D-3-phosphoglycerate dehydrogenase 3, chloroplastic (PGDH3), Arabidopsis thaliana [Q9LT69]

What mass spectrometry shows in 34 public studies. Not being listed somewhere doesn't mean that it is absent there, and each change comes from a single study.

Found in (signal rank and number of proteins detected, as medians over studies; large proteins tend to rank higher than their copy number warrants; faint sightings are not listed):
  seedling (Arabidopsis thaliana with Actinacidiphila bryophytorum)	#520 of 2400 (1 study)
  seedling (Arabidopsis thaliana with Actinacidiphila cocklensis)	#530 of 2400 (1 study)
  seedling	#1500 of 5000 (11 studies, middle half 1200 to 1700)
  leaf	#1300 of 2800 (9 studies, middle half 840 to 1700)
  shoot	#1800 of 4400 (5 studies, 1300 to 2000)
  rosette	#1600 of 3800 (3 studies, 1300 to 2200)
  leaf epidermis (Arabidopsis thaliana with Fusarium graminearum)	#1600 of 3600 (1 study)
  leaf epidermis	#2000 of 3700 (1 study)
  whole plant	#3200 of 5600 (4 studies, 450 to 5100)

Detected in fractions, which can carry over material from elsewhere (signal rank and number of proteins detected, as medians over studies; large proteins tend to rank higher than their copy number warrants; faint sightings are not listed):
  leaf, membranes	#73 of 1500 (1 study)

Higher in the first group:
  carbon starvation vs control with carbon, in Arabidopsis thaliana Col-0 plants: 2× (n=4)
  carbon starvation vs control with carbon, in atg5 knockout, in Arabidopsis thaliana plants: 1.7× (n=4)
  nitrogen starvation vs control with nitrogen, in atg7 knockout, in Arabidopsis thaliana plants: 5.1× (n=4)

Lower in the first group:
  clpc1 mutant vs wild type, in seedlings of Arabidopsis thaliana Col-0: 1.9× (n=3)
  gun1-101 clpc1 double mutant (20 days) vs wild type (11 days), in seedlings of Arabidopsis thaliana Col-0: 2.8× (n=3)
  150 mM NaCl for 2 days vs untreated, in Col-0, in seedlings of Arabidopsis thaliana Col-0: 1.6× (n=3)
  lincomycin vs untreated, in Col-0, in 6-day-old Arabidopsis thaliana Col-0 seedlings: quantified only in Col-0 control (n=3)
  var1-1 mutant vs wild type, under cold stress at 12 °C, in whole Arabidopsis thaliana plants: 1.7× (n=3)
  proUBQ10::sfGFP-MfnG (OMY-producing) vs wild type, in shoots of 14-day-old Arabidopsis thaliana seedlings grown on MS Gelzan plates: 1.9× (n=3)
  nitrogen starvation vs control with nitrogen, in atg5 knockout, in Arabidopsis thaliana plants: 1.7× (n=4)